Mycolicibacterium smegmatis MSMEG_5126 FO synthase

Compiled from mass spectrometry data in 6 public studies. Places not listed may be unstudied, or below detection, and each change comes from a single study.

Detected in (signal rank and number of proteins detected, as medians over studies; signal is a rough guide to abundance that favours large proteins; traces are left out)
* cultured cells — rank 990 of 3600 (5 studies, 190 to 1000)

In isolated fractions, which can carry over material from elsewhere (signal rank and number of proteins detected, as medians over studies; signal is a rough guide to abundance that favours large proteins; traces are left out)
* cultured cells, soluble fraction — rank 390 of 1600 (1 study)
* cultured cells, ribosomes — rank 580 of 3100 (1 study)